# Thymocyte nuclear protein 1 (THYN1), Gallus gallus [Q90679]

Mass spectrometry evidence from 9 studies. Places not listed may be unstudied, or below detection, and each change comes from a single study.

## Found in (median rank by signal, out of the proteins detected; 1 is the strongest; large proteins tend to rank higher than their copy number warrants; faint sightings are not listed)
- DT40 cells: rank 80 of 5100 (2 studies, 63 to 97)
- bursa of Fabricius (Gallus gallus with Reticuloendotheliosis virus): rank 720 of 5600 (1 study)
- liver: rank 930 of 5300 (1 study)
- DF-1 cells (Gallus gallus with Infectious bursal disease virus): rank 840 of 2900 (1 study)
- DF-1 cells: rank 860 of 2800 (1 study)
- chondrogenic micromass culture: rank 1400 of 5900 (1 study)
- skeletal muscle: rank 700 of 1000 (1 study)
- embryonic fibroblasts: rank 1200 of 2300 (1 study)
- brain: rank 2400 of 6300 (1 study)

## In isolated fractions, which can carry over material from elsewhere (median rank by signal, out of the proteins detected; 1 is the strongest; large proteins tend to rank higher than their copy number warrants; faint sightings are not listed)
- DT40 cells, chromatin: rank 90 of 4200 (1 study)

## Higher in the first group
- chondrogenic micromass cultures from chicken embryonic limb bud chondroprogenitor cells | day 15 vs day 1 of chondrogenic culture | 2.8x (n=3)
- chondrogenic micromass cultures from chicken embryonic limb bud chondroprogenitor cells | day 6 vs day 1 of chondrogenic culture | 2.1x (n=3)